**Putative N-acetyltransferase (SAUSA300_2631), Staphylococcus aureus**

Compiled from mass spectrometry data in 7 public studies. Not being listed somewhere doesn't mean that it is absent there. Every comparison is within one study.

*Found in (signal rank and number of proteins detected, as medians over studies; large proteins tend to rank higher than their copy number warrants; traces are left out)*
  cultured cells [rank 810 of 1500 (5 studies, 530 to 1200)]

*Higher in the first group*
  Staphylococcus aureus USA300 Lac (JE2) cells | 6 µM L15 (5 h) vs DMSO | 4.4-fold (n=4)
  cells of Staphylococcus aureus USA300 LAC grown in TSB | 6 h vs 3 h of growth | 2.2-fold (n=4)
  cells of Staphylococcus aureus USA300 LAC grown in TSB | 16 h vs 3 h of growth | 6-fold (n=4)
  Staphylococcus aureus JE2 (MRSA) cultures grown on agar | growth on bovine serum vs growth on BHI | 3.4-fold (n=5)

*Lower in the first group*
  Staphylococcus aureus JE2 (MRSA) cultures grown on agar | growth in milk vs growth on bovine serum | 3-fold (n=5)

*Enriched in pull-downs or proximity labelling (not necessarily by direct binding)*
  probe-labelled Staphylococcus aureus USA300 cells, avidin pull-down | probe A-PM-P1 50 µM vs DMSO | 6.6-fold (n=4)
  probe-labelled Staphylococcus aureus USA300 cells, avidin pull-down | probe A-PM-P2 10 µM vs DMSO | 37-fold (n=4)
  probe-labelled Staphylococcus aureus USA300 cells, avidin pull-down | probe A-PM-P2 50 µM vs DMSO | 99-fold (n=4)
  probe-labelled Staphylococcus aureus USA300 cells, avidin pull-down | probe Cl-PM-P1 10 µM vs DMSO | 2.4-fold (n=4)
  probe-labelled proteins enriched from live Staphylococcus aureus USA300 TnpdxS cells | PL10 probe enrichment vs DMSO | 12-fold (n=3)
  probe-labelled proteins enriched from live Staphylococcus aureus USA300 TnpdxS cells | PL11 probe enrichment vs DMSO | 12-fold (n=3)